== TFRC (Transferrin receptor protein 1), Gallus gallus [Q90997] ==

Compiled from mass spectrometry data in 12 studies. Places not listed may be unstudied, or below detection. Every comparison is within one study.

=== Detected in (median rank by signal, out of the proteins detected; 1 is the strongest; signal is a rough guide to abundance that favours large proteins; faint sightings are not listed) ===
DT40 cells; no. 180 of 5100 (2 studies, 130 to 240)
blood plasma; no. 92 of 410 (2 studies, 92 to 93)
bursa of Fabricius (Gallus gallus with Reticuloendotheliosis virus); no. 680 of 5600 (1 study)
DF-1 cells; no. 530 of 2800 (1 study)
DF-1 cells (Gallus gallus with Infectious bursal disease virus); no. 600 of 2900 (1 study)
brain; no. 1000 of 6300 (1 study)
embryonic fibroblasts; no. 830 of 2300 (1 study)
chondrogenic micromass culture; no. 1400 of 5900 (1 study)
midbrain; no. 1400 of 5800 (1 study)
liver; no. 2500 of 5300 (1 study)

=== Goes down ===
day 6 vs day 1 of chondrogenic culture — chondrogenic micromass cultures from chicken embryonic limb bud chondroprogenitor cells — 12-fold (n=3)

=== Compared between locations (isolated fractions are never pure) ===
migrasomes (collagen) vs cell body — Gallus gallus embryo cells — 3.9-fold higher (n=3)
migrasomes (trypsin) vs cell body — Gallus gallus embryo cells — 2.8-fold higher (n=2)